# Sus scrofa TACSTD1 Epithelial cell adhesion molecule

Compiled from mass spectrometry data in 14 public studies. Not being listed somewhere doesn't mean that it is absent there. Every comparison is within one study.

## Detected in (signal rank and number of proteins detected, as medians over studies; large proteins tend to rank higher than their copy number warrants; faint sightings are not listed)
pancreatic ductal organoids	rank 450 of 8300 (1 study)
anterior pituitary cells	rank 490 of 6400 (1 study)
endometrium	rank 460 of 5100 (1 study)
jejunum	rank 300 of 1300 (1 study)
IPEC-J2 cells (Sus scrofa with Salmonella enterica)	rank 420 of 2100 (1 study)
IPEC-J2 cells	rank 420 of 2000 (1 study)
jejunum (Sus scrofa domesticus with Porcine epidemic diarrhea virus)	rank 360 of 1300 (1 study)
adenohypophysis	rank 720 of 2600 (1 study)
pancreas	rank 1200 of 6500 (2 studies, 1000 to 1400)
glomerulus	rank 630 of 1400 (1 study)
vocal fold	rank 730 of 1600 (1 study)
lung	rank 1300 of 4200 (2 studies, 1200 to 1400)
lung lower lobe	rank 1600 of 3200 (1 study)
lung upper lobe	rank 1800 of 2900 (1 study)
kidney	rank 2200 of 3300 (1 study)